# Gatc – Glutamyl-tRNA(Gln) amidotransferase subunit C, mitochondrial in Rattus norvegicus

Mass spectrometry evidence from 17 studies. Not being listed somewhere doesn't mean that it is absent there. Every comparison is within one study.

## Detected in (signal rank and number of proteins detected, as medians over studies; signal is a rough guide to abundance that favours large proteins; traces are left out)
* atrial cardiomyocytes | #1700 of 4400 (1 study)
* heart left ventricle | #1600 of 3300 (2 studies, 1500 to 1700)
* heart | #2200 of 4600 (5 studies, 1200 to 3900)
* left ventricle | #2400 of 5400 (1 study)
* cardiomyocytes | #2400 of 4000 (1 study)
* kidney | #3000 of 6500 (2 studies, 2700 to 3300)
* right ventricle | #2700 of 5300 (1 study)
* right atrium | #2900 of 5700 (1 study)
* left atrium | #3000 of 5600 (1 study)
* frontal cortex | #3000 of 4800 (1 study)
* cerebellum molecular layer | #3200 of 5100 (1 study)
* liver | #3200 of 4800 (2 studies, 1700 to 4700)
* hippocampus | #4800 of 8500 (2 studies, 4700 to 5000)

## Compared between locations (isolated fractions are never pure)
* lung vs kidney, in Rattus norvegicus: quantified only in kidney (n=4)
* testis vs kidney, in Rattus norvegicus: 2.2-fold lower (n=4)